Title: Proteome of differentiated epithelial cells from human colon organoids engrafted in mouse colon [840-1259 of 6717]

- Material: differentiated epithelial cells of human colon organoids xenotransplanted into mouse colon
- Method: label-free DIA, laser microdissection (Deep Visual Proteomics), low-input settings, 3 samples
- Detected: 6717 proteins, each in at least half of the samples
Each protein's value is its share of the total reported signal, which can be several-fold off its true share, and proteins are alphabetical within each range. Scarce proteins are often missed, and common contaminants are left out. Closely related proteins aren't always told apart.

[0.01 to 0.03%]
gene name	description
AARS1	Alanine--tRNA ligase, cytoplasmic
ABCB9	ABC-type oligopeptide transporter ABCB9
ACADSB	Short/branched chain specific acyl-CoA dehydrogenase, mitochondrial
ACO1	Cytoplasmic aconitate hydratase
ACSS2	Acetyl-coenzyme A synthetase, cytoplasmic
ACTA1	Actin, alpha skeletal muscle
ADD1	Alpha-adducin
ADD3	Gamma-adducin
AFG3L2	Mitochondrial inner membrane m-AAA protease component AFG3L2
AHSA1	Activator of 90 kDa heat shock protein ATPase homolog 1
AIMP1	Aminoacyl tRNA synthase complex-interacting multifunctional protein 1
AKR7A2	Aflatoxin B1 aldehyde reductase member 2
AKR7A3	Aldo-keto reductase family 7 member A3
ALDH3A2	Aldehyde dehydrogenase family 3 member A2
ALDOB	Fructose-bisphosphate aldolase B
ANP32A	Acidic leucine-rich nuclear phosphoprotein 32 family member A
AOC3	Amine oxidase [copper-containing] 3
AP1G1	AP-1 complex subunit gamma-1
AP2A1	AP-2 complex subunit alpha-1
AP2B1	AP-2 complex subunit beta
AP2M1	AP-2 complex subunit mu
AP2S1	AP-2 complex subunit sigma
APEH	Acylamino-acid-releasing enzyme
APEX1	DNA repair nuclease/redox regulator APEX1
API5	Apoptosis inhibitor 5
APRT	Adenine phosphoribosyltransferase
ARF6	ADP-ribosylation factor 6
ARFGAP2	ADP-ribosylation factor GTPase-activating protein 2
ARL1	ADP-ribosylation factor-like protein 1
ARL6IP5	PRA1 family protein 3
ARPC1A	Actin-related protein 2/3 complex subunit 1A
ARSB	Arylsulfatase B
ASAH1	Acid ceramidase
ASB15	Ankyrin repeat and SOCS box protein 15
ASPN	Asporin
ATAD3A	ATPase family AAA domain-containing protein 3A
ATP1B3	Sodium/potassium-transporting ATPase subunit beta-3
ATP5F1EP2	ATP synthase subunit epsilon-like protein, mitochondrial
ATP6V0D1	V-type proton ATPase subunit d 1
ATP6V1B2	V-type proton ATPase subunit B, brain isoform
B3GNT6	Acetylgalactosaminyl-O-glycosyl-glycoprotein beta-1,3-N-acetylglucosaminyltransferase
BCKDHA	2-oxoisovalerate dehydrogenase subunit alpha, mitochondrial
BDH1	D-beta-hydroxybutyrate dehydrogenase, mitochondrial
BLMH	Bleomycin hydrolase
BLVRB	Flavin reductase (NADPH)
BOLA2	BolA-like protein 2
BROX	BRO1 domain-containing protein BROX
BUB3	Mitotic checkpoint protein BUB3
BZW1	eIF5-mimic protein 2
CAD	Multifunctional protein CAD
CAMK2D	Calcium/calmodulin-dependent protein kinase type II subunit delta
CAV1	Caveolin-1
CAVIN3	Caveolae-associated protein 3
CCT6B	T-complex protein 1 subunit zeta-2
CD109	CD109 antigen
CD44	CD44 antigen
CD63	CD63 antigen
CDC37	Hsp90 co-chaperone Cdc37
CDK1	Cyclin-dependent kinase 1
CEP85	Centrosomal protein of 85 kDa
CGN	Cingulin
CHMP2A	Charged multivesicular body protein 2a
CIRBP	Cold-inducible RNA-binding protein
CLCA4	Calcium-activated chloride channel regulator 4
CLTA	Clathrin light chain A
CNN2	Calponin-2
CNN3	Calponin-3
COA3	Cytochrome c oxidase assembly factor 3 homolog, mitochondrial
COL12A1	Collagen alpha-1(XII) chain
COL3A1	Collagen alpha-1(III) chain
COL6A5	Collagen alpha-5(VI) chain
COPE	Coatomer subunit epsilon
COPZ1	Coatomer subunit zeta-1
CORO1C	Coronin-1C
COX7A2L	Cytochrome c oxidase subunit 7A2-like, mitochondrial
CPNE1	Copine-1
CPSF6	Cleavage and polyadenylation specificity factor subunit 6
CPT1A	Carnitine O-palmitoyltransferase 1, liver isoform
CPT2	Carnitine O-palmitoyltransferase 2, mitochondrial
CRYL1	Lambda-crystallin homolog
CSDE1	Cold shock domain-containing protein E1
CSE1L	Exportin-2
CSNK1A1	Casein kinase I isoform alpha
CST3	Cystatin-C
CTBP1	C-terminal-binding protein 1
CTSA	Lysosomal protective protein
CUTA	Protein CutA
CYB5B	Cytochrome b5 type B
CYB5R3	NADH-cytochrome b5 reductase 3
CYP51A1	Lanosterol 14-alpha demethylase
DBI	Acyl-CoA-binding protein
DCTPP1	dCTP pyrophosphatase 1
DDT	D-dopachrome decarboxylase
DDX21	Nucleolar RNA helicase 2
DHCR7	7-dehydrocholesterol reductase
DHRS1	Dehydrogenase/reductase SDR family member 1
DHX15	ATP-dependent RNA helicase DHX15
DMXL1	DmX-like protein 1
DNAJA2	DnaJ homolog subfamily A member 2
DNAJB1	DnaJ homolog subfamily B member 1
DNAJC3	DnaJ homolog subfamily C member 3
DPYSL3	Dihydropyrimidinase-related protein 3
DTYMK	Thymidylate kinase
DYNC1I2	Cytoplasmic dynein 1 intermediate chain 2
EBP	3-beta-hydroxysteroid-Delta(8),Delta(7)-isomerase
ECHDC1	Ethylmalonyl-CoA decarboxylase
EHD1	EH domain-containing protein 1
EHD2	EH domain-containing protein 2
EHD4	EH domain-containing protein 4
EIF2S2	Eukaryotic translation initiation factor 2 subunit 2
EIF2S3	Eukaryotic translation initiation factor 2 subunit 3
EIF3D	Eukaryotic translation initiation factor 3 subunit D
EIF3F	Eukaryotic translation initiation factor 3 subunit F
EIF3G	Eukaryotic translation initiation factor 3 subunit G
EIF3I	Eukaryotic translation initiation factor 3 subunit I
EIF3J	Eukaryotic translation initiation factor 3 subunit J
EIF3K	Eukaryotic translation initiation factor 3 subunit K
EIF3L	Eukaryotic translation initiation factor 3 subunit L
EIF4A2	Eukaryotic initiation factor 4A-II
EIF5	Eukaryotic translation initiation factor 5
EML2	Echinoderm microtubule-associated protein-like 2
ENO2	Gamma-enolase
EPHX2	Bifunctional epoxide hydrolase 2
EPS8L2	Epidermal growth factor receptor kinase substrate 8-like protein 2
EPS8L3	Epidermal growth factor receptor kinase substrate 8-like protein 3
ESRP1	Epithelial splicing regulatory protein 1
ESYT1	Extended synaptotagmin-1
ETF1	Eukaryotic peptide chain release factor subunit 1
FAF2	FAS-associated factor 2
FAM162A	Protein FAM162A
FAM3D	Protein FAM3D
FAM98B	Protein FAM98B
FAU	Ubiquitin-like FUBI-ribosomal protein eS30 fusion protein
FBL	rRNA 2'-O-methyltransferase fibrillarin
FBLN5	Fibulin-5
FHL2	Four and a half LIM domains protein 2
FLNC	Filamin-C
FTL	Ferritin light chain
FXR1	RNA-binding protein FXR1
G6PD	Glucose-6-phosphate 1-dehydrogenase
GALE	UDP-glucose 4-epimerase
GARS1	Glycine--tRNA ligase
GART	Trifunctional purine biosynthetic protein adenosine-3
GCN1	Stalled ribosome sensor GCN1
GET3	ATPase GET3
GFUS	GDP-L-fucose synthase
GGCT	Gamma-glutamylcyclotransferase
GLG1	Golgi apparatus protein 1
GLRX3	Glutaredoxin-3
GMPPB	Mannose-1-phosphate guanylyltransferase catalytic subunit beta
GMPS	GMP synthase [glutamine-hydrolyzing]
GNA11	Guanine nucleotide-binding protein subunit alpha-11
GNAI3	Guanine nucleotide-binding protein G(i) subunit alpha-3
GNAS	Guanine nucleotide-binding protein G(s) subunit alpha isoforms short
GNE	Bifunctional UDP-N-acetylglucosamine 2-epimerase/N-acetylmannosamine kinase
GNG5	Guanine nucleotide-binding protein G(I)/G(S)/G(O) subunit gamma-5
GOLGB1	Golgin subfamily B member 1
GPATCH4	G patch domain-containing protein 4
GPD1L	Glycerol-3-phosphate dehydrogenase 1-like protein
GPD2	Glycerol-3-phosphate dehydrogenase, mitochondrial
GPX1	Glutathione peroxidase 1
GRHPR	Glyoxylate reductase/hydroxypyruvate reductase
GSPT1	Eukaryotic peptide chain release factor GTP-binding subunit ERF3A
GUSB	Beta-glucuronidase
H1-3	Histone H1.3
HARS1	Histidine--tRNA ligase, cytoplasmic
HDAC1	Histone deacetylase 1
HDHD3	Haloacid dehalogenase-like hydrolase domain-containing protein 3
HDHD5	Haloacid dehalogenase-like hydrolase domain-containing 5
HEXB	Beta-hexosaminidase subunit beta
HIBCH	3-hydroxyisobutyryl-CoA hydrolase, mitochondrial
HIGD1A	HIG1 domain family member 1A, mitochondrial
HINT2	Adenosine 5'-monophosphoramidase HINT2
HMGA1	High mobility group protein HMG-I/HMG-Y
HMGB2	High mobility group protein B2
HMGCL	Hydroxymethylglutaryl-CoA lyase, mitochondrial
HNRNPA0	Heterogeneous nuclear ribonucleoprotein A0
HNRNPH2	Heterogeneous nuclear ribonucleoprotein H2
HNRNPH3	Heterogeneous nuclear ribonucleoprotein H3
HNRNPUL1	Heterogeneous nuclear ribonucleoprotein U-like protein 1
HPCAL1	Hippocalcin-like protein 1
HSD17B8	(3R)-3-hydroxyacyl-CoA dehydrogenase
HSDL2	Hydroxysteroid dehydrogenase-like protein 2
HSPG2	Basement membrane-specific heparan sulfate proteoglycan core protein
HTATIP2	Protein HTATIP2
HTRA2	Serine protease HTRA2, mitochondrial
IARS1	Isoleucine--tRNA ligase, cytoplasmic
IDE	Insulin-degrading enzyme
IDH3A	Isocitrate dehydrogenase [NAD] subunit alpha, mitochondrial
INF2	Inverted formin-2
IST1	IST1 homolog
ITGA3	Integrin alpha-3
ITGA9	Integrin alpha-9
IVD	Isovaleryl-CoA dehydrogenase, mitochondrial
KARS1	Lysine--tRNA ligase
KLC4	Kinesin light chain 4
KPNA4	Importin subunit alpha-3
LAMB1	Laminin subunit beta-1
LARS1	Leucine--tRNA ligase, cytoplasmic
LBR	Delta(14)-sterol reductase LBR
LGALS3BP	Galectin-3-binding protein
LIN7C	Protein lin-7 homolog C
LMO7	LIM domain only protein 7
LRBA	Lipopolysaccharide-responsive and beige-like anchor protein
LRRC47	Leucine-rich repeat-containing protein 47
LSM3	U6 snRNA-associated Sm-like protein LSm3
LSM8	U6 snRNA-associated Sm-like protein LSm8
LYPLA1	Acyl-protein thioesterase 1
LYPLA2	Acyl-protein thioesterase 2
M6PR	Cation-dependent mannose-6-phosphate receptor
MAGT1	Dolichyl-diphosphooligosaccharide--protein glycosyltransferase subunit MAGT1
MAP4	Microtubule-associated protein 4
MAPK13	Mitogen-activated protein kinase 13
MAPRE2	Microtubule-associated protein RP/EB family member 2
MARS1	Methionine--tRNA ligase, cytoplasmic
MAT2A	S-adenosylmethionine synthase isoform type-2
MCM3	DNA replication licensing factor MCM3
MCM5	DNA replication licensing factor MCM5
MCM7	DNA replication licensing factor MCM7
ME1	NADP-dependent malic enzyme
ME2	NAD-dependent malic enzyme, mitochondrial
MESD	LRP chaperone MESD
MIF	Macrophage migration inhibitory factor
MMUT	Methylmalonyl-CoA mutase, mitochondrial
MOGS	Mannosyl-oligosaccharide glucosidase
MRPL12	Large ribosomal subunit protein bL12m
MRPL18	Large ribosomal subunit protein uL18m
MRPS27	Small ribosomal subunit protein mS27
MRPS34	Small ribosomal subunit protein mS34
MYO6	Unconventional myosin-VI
NAA15	N-alpha-acetyltransferase 15, NatA auxiliary subunit
NAGK	N-acetyl-D-glucosamine kinase
NAP1L4	Nucleosome assembly protein 1-like 4
NAPA	Alpha-soluble NSF attachment protein
NCCRP1	F-box only protein 50
NCKAP1	Nck-associated protein 1
NDRG1	Protein NDRG1
NDRG2	Protein NDRG2
NDUFA7	NADH dehydrogenase [ubiquinone] 1 alpha subcomplex subunit 7
NDUFA8	NADH dehydrogenase [ubiquinone] 1 alpha subcomplex subunit 8
NDUFB3	NADH dehydrogenase [ubiquinone] 1 beta subcomplex subunit 3
NDUFB4	NADH dehydrogenase [ubiquinone] 1 beta subcomplex subunit 4
NDUFB5	NADH dehydrogenase [ubiquinone] 1 beta subcomplex subunit 5, mitochondrial
NDUFB8	NADH dehydrogenase [ubiquinone] 1 beta subcomplex subunit 8, mitochondrial
NDUFB9	NADH dehydrogenase [ubiquinone] 1 beta subcomplex subunit 9
NDUFS2	NADH dehydrogenase [ubiquinone] iron-sulfur protein 2, mitochondrial
NDUFS8	NADH dehydrogenase [ubiquinone] iron-sulfur protein 8, mitochondrial
NEDD8	Ubiquitin-like protein NEDD8
NID1	Nidogen-1
NIT2	Omega-amidase NIT2
NNT	NAD(P) transhydrogenase, mitochondrial
NOP56	Nucleolar protein 56
NOP58	Nucleolar protein 58
NPEPPS	Puromycin-sensitive aminopeptidase
NPLOC4	Nuclear protein localization protein 4 homolog
NPTN	Neuroplastin
NUCB1	Nucleobindin-1
NUCKS1	Nuclear ubiquitous casein and cyclin-dependent kinase substrate 1
NUDC	Nuclear migration protein nudC
NUMA1	Nuclear mitotic apparatus protein 1
NUP93	Nuclear pore complex protein Nup93
OCIAD1	OCIA domain-containing protein 1
OGN	Mimecan
OLA1	Obg-like ATPase 1
OLFM4	Olfactomedin-4
OSBP	Oxysterol-binding protein 1
OSTF1	Osteoclast-stimulating factor 1
OTOP2	Proton channel OTOP2
OXCT1	Succinyl-CoA:3-ketoacid coenzyme A transferase 1, mitochondrial
PAFAH1B2	Platelet-activating factor acetylhydrolase IB subunit alpha2
PAK2	Serine/threonine-protein kinase PAK 2
PALLD	Palladin
PAPSS2	Bifunctional 3'-phosphoadenosine 5'-phosphosulfate synthase 2
PARP1	Poly [ADP-ribose] polymerase 1
PARP4	Protein mono-ADP-ribosyltransferase PARP4
PBLD	Phenazine biosynthesis-like domain-containing protein
PCCA	Propionyl-CoA carboxylase alpha chain, mitochondrial
PCMT1	Protein-L-isoaspartate(D-aspartate) O-methyltransferase
PCNA	Proliferating cell nuclear antigen
PDAP1	28 kDa heat- and acid-stable phosphoprotein
PDCD10	Programmed cell death protein 10
PDCD6	Programmed cell death protein 6
PDHB	Pyruvate dehydrogenase E1 component subunit beta, mitochondrial
PDIA5	Protein disulfide-isomerase A5
PDLIM5	PDZ and LIM domain protein 5
PDXK	Pyridoxal kinase
PGM2	Phosphopentomutase
PGM3	Phosphoacetylglucosamine mutase
PGM5	Phosphoglucomutase-like protein 5
PLCH1	1-phosphatidylinositol 4,5-bisphosphate phosphodiesterase eta-1
PLGRKT	Plasminogen receptor (KT)
PLXNB2	Plexin-B2
PMM2	Phosphomannomutase 2
PNP	Purine nucleoside phosphorylase
PNPT1	Polyribonucleotide nucleotidyltransferase 1, mitochondrial
POLD1	DNA polymerase delta catalytic subunit
PPP1CB	Serine/threonine-protein phosphatase PP1-beta catalytic subunit
PRELP	Prolargin
PRIM1	DNA primase small subunit
PRMT1	Protein arginine N-methyltransferase 1
PRMT5	Protein arginine N-methyltransferase 5
PRPF19	Pre-mRNA-processing factor 19
PRPF6	Pre-mRNA-processing factor 6
PSMB2	Proteasome subunit beta type-2
PSMB7	Proteasome subunit beta type-7
PSMC2	26S proteasome regulatory subunit 7
PSMC3	26S proteasome regulatory subunit 6A
PSMD1	26S proteasome non-ATPase regulatory subunit 1
PSMD12	26S proteasome non-ATPase regulatory subunit 12
PSMD3	26S proteasome non-ATPase regulatory subunit 3
PSMD7	26S proteasome non-ATPase regulatory subunit 7
PSPC1	Paraspeckle component 1
PUF60	Poly(U)-binding-splicing factor PUF60
PYCARD	Apoptosis-associated speck-like protein containing a CARD
QSOX1	Sulfhydryl oxidase 1
RAB5B	Ras-related protein Rab-5B
RBM39	RNA-binding protein 39
RBM8A	RNA-binding protein 8A
RCC1	Regulator of chromosome condensation
RETREG3	Reticulophagy regulator 3
REV3L	DNA polymerase zeta catalytic subunit
RIC1	Guanine nucleotide exchange factor subunit RIC1
RNASE7	Ribonuclease 7
RNPS1	RNA-binding protein with serine-rich domain 1
RPL10	Large ribosomal subunit protein uL16
RPL21	Large ribosomal subunit protein eL21
RPL36AL	Ribosomal protein eL42-like
RPL5	Large ribosomal subunit protein uL18
RPS28	Small ribosomal subunit protein eS28
RPS6KA1	Ribosomal protein S6 kinase alpha-1
RPS6KA3	Ribosomal protein S6 kinase alpha-3
RTN3	Reticulon-3
RUVBL1	RuvB-like 1
RUVBL2	RuvB-like 2
S100A8	Protein S100-A8
SAMM50	Sorting and assembly machinery component 50 homolog
SAR1A	Small COPII coat GTPase SAR1A
SARNP	SAP domain-containing ribonucleoprotein
SARS1	Serine--tRNA ligase, cytoplasmic
SARS2	Serine--tRNA ligase, mitochondrial
SBDS	Ribosome maturation protein SBDS
SCIN	Scinderin
SEC11A	Signal peptidase complex catalytic subunit SEC11A
SEC23A	Protein transport protein Sec23A
SEC23B	Protein transport protein Sec23B
SEPTIN11	Septin-11
SEPTIN9	Septin-9
SERBP1	SERPINE1 mRNA-binding protein 1
SERPINB2	Plasminogen activator inhibitor 2
SERPINH1	Serpin H1
SF3B1	Splicing factor 3B subunit 1
SF3B2	Splicing factor 3B subunit 2
SF3B3	Splicing factor 3B subunit 3
SFXN3	Sideroflexin-3
SH3KBP1	SH3 domain-containing kinase-binding protein 1
SLIRP	SRA stem-loop-interacting RNA-binding protein, mitochondrial
SMC4	Structural maintenance of chromosomes protein 4
SNRNP200	U5 small nuclear ribonucleoprotein 200 kDa helicase
SNRPA1	U2 small nuclear ribonucleoprotein A'
SNRPB2	U2 small nuclear ribonucleoprotein B''
SNRPE	Small nuclear ribonucleoprotein E
SORD	Sorbitol dehydrogenase
SRRM2	Serine/arginine repetitive matrix protein 2
SRRT	Serrate RNA effector molecule homolog
SRSF9	Serine/arginine-rich splicing factor 9
SSB	Lupus La protein
STK24	Serine/threonine-protein kinase 24
STT3B	Dolichyl-diphosphooligosaccharide--protein glycosyltransferase subunit STT3B
STX7	Syntaxin-7
SULT1B1	Sulfotransferase 1B1
SUMO1	Small ubiquitin-related modifier 1
SYNGR2	Synaptogyrin-2
SYPL1	Synaptophysin-like protein 1
TAPBP	Tapasin
TARDBP	TAR DNA-binding protein 43
TARS1	Threonine--tRNA ligase 1, cytoplasmic
TAX1BP3	Tax1-binding protein 3
TECR	Very-long-chain enoyl-CoA reductase
TES	Testin
TGM2	Protein-glutamine gamma-glutamyltransferase 2
THRAP3	Thyroid hormone receptor-associated protein 3
TIAL1	Nucleolysin TIAR
TJP1	Tight junction protein 1
TJP2	Tight junction protein 2
TM9SF3	Transmembrane 9 superfamily member 3
TMED4	Transmembrane emp24 domain-containing protein 4
TMED5	Transmembrane emp24 domain-containing protein 5
TMEM11	Transmembrane protein 11, mitochondrial
TMEM205	Transmembrane protein 205
TMEM33	Transmembrane protein 33
TMSB10	Thymosin beta-10
TNKS1BP1	182 kDa tankyrase-1-binding protein
TOMM70	Mitochondrial import receptor subunit TOM70
TOR4A	Torsin-4A
TP53I3	Quinone oxidoreductase PIG3
TPD52	Tumor protein D52
TUBB6	Tubulin beta-6 chain
TWF1	Twinfilin-1
TXNL1	Thioredoxin-like protein 1
U2AF2	Splicing factor U2AF 65 kDa subunit
UBE2D3	Ubiquitin-conjugating enzyme E2 D3
UFL1	E3 UFM1-protein ligase 1
UFM1	Ubiquitin-fold modifier 1
UGT1A6	UDP-glucuronosyltransferase 1A6
UGT2B17	UDP-glucuronosyltransferase 2B17
USO1	General vesicular transport factor p115
USP14	Ubiquitin carboxyl-terminal hydrolase 14
USP5	Ubiquitin carboxyl-terminal hydrolase 5
USP7	Ubiquitin carboxyl-terminal hydrolase 7
VAMP8	Vesicle-associated membrane protein 8
VAPB	Vesicle-associated membrane protein-associated protein B/C
VARS1	Valine--tRNA ligase
VAT1	Synaptic vesicle membrane protein VAT-1 homolog
VDAC3	Non-selective voltage-gated ion channel VDAC3
VILL	Villin-like protein
VPS29	Vacuolar protein sorting-associated protein 29
WASF2	Actin-binding protein WASF2
XPNPEP1	Xaa-Pro aminopeptidase 1
YARS2	Tyrosine--tRNA ligase, mitochondrial
ZYX	Zyxin